Primary metabolite changes in human K562 cells after 24 h of 1000 nM methotrexate

Methotrexate is an antifolate drug that inhibits dihydrofolate reductase. This depletes the reduced folates needed for de novo purine and thymidylate synthesis, and so it slows cell proliferation. K562 chronic myeloid leukemia cells in log-phase growth were exposed to the drug or to saline vehicle for 24 hours, and their polar metabolites were measured by GC-TOF mass spectrometry.

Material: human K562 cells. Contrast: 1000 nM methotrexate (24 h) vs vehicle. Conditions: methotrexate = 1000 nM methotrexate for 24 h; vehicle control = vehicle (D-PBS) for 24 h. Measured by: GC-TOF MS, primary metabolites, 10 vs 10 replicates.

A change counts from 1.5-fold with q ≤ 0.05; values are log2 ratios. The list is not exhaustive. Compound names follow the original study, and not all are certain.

Of 173 compounds tested, 40 were higher and 35 lower in “methotrexate” than in “vehicle control”.

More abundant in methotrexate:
Citric acid: +3.3, 10/10 agree; Isocitric acid: +3.0, 10/10 agree; Ribose: +2.6, 10/10 agree; TMP: +2.3, 10/10 agree; Mannose: +2.2, 9/10 agree; Fucose: +2.0, 10/10 agree; Glucose: +1.8, 8/10 agree; Sphingosine: +1.8, 9/10 agree; Aconitic acid: +1.6, 10/10 agree; Phosphoethanolamine: +1.5, 10/10 agree.
Serine: +1.5, 10/10 agree; Sorbitol: +1.4, 10/10 agree; Histidine: +1.4, 10/10 agree; 3-Hydroxy-3-methylglutaric acid: +1.2, 10/10 agree; Methionine sulfoxide: +1.2, 10/10 agree; Uracil: +1.0, 10/10 agree; Aspartic acid: +1.0, 10/10 agree; Arachidonic acid: +1.0, 10/10 agree; Pentadecanoic acid: +0.9, 10/10 agree; Methionine: +0.9, 10/10 agree.
Alanine: +0.9, 10/10 agree; Mannitol: +0.9, 10/10 agree; Cysteinylglycine: +0.9, 10/10 agree; Lysine: +0.9, 9/10 agree; Gondoic acid: +0.8, 10/10 agree; 3,6-Anhydrogalactose: +0.8, 9/10 agree; Isomaltose: +0.8, 10/10 agree; Naringenin 7-glucoside: +0.8, 10/10 agree; Pyridoxine: +0.7, 10/10 agree; MG 18:1: +0.7, 9/10 agree.
Citrulline: +0.7, 10/10 agree; Glycine: +0.7, 9/10 agree; Taurine: +0.7, 9/10 agree; Valine: +0.7, 10/10 agree; Docosahexaenoic acid: +0.7, 9/10 agree; Xanthosine: +0.7, 9/10 agree; Ornithine: +0.6, 10/10 agree; Phenylalanine: +0.6, 10/10 agree; Cysteine: +0.6, 10/10 agree; Tyrosine: +0.6, 10/10 agree.

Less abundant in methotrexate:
IMP: -4.2, 10/10 agree; Orotic acid: -3.3, 10/10 agree; Gluconic acid: -2.7, 10/10 agree; Inosine: -2.5, 10/10 agree; Guanosine: -2.4, 10/10 agree; Ribitol: -2.3, 10/10 agree; AMP: -2.2, 10/10 agree; 2-Hydroxyglutaric acid: -2.1, 10/10 agree; Glycerol 3-phosphate: -1.9, 9/10 agree; Isothreonic acid: -1.6, 10/10 agree; Glucose 1-phosphate: -1.5, 10/10 agree; Uridine: -1.4, 10/10 agree; Guanine: -1.4, 9/10 agree; Hypoxanthine: -1.3, 10/10 agree; N-Acetylglutamic acid: -1.2, 10/10 agree; Glycerol 3-galactoside: -1.2, 10/10 agree; Arabitol: -1.2, 10/10 agree; Lyxitol: -1.2, 10/10 agree; Nicotinamide: -1.1, 10/10 agree.
Glycerol 2-phosphate: -1.0, 9/10 agree; Pseudouridine: -1.0, 10/10 agree; 5'-Methylthioadenosine: -1.0, 10/10 agree; 5-Methyluridine: -0.8, 10/10 agree; Fructose 6-phosphate: -0.8, 8/10 agree; 1,5-Anhydroglucitol: -0.8, 10/10 agree; Pyrophosphate: -0.8, 9/10 agree; Adenosine: -0.8, 10/10 agree; Homoserine: -0.7, 10/10 agree; 2-Pyrrolidinone: -0.7, 10/10 agree; UDP-N-acetylglucosamine: -0.7, 10/10 agree; Pantothenic acid: -0.7, 10/10 agree; Cytidine: -0.7, 9/10 agree; Putrescine: -0.6, 10/10 agree; Hexacosanoic acid: -0.6, 9/10 agree; Glutaric acid: -0.6, 9/10 agree.

Purine nucleotides, nucleosides and bases are lower after treatment, including IMP, AMP, inosine, guanosine, guanine and hypoxanthine. This matches the block that methotrexate places on the folate-dependent steps of de novo purine synthesis. Several free sugars rise, including ribose, mannose, fucose and glucose, and citric and isocitric acid rise most of all.